## Fjoh_3529, Phosphate acetyltransferase in Flavobacterium johnsoniae [A5FE25]

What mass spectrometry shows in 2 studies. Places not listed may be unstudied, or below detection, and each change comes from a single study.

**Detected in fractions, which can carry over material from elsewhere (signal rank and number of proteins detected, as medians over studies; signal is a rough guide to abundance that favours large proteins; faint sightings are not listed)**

* cultured cells, soluble fraction — rank 36 of 2400 (1 study)
* cultured cells, outer membrane — rank 85 of 1800 (1 study)
* cultured cells, culture medium — rank 100 of 1200 (1 study)
* cultured cells, membranes — rank 260 of 1800 (1 study)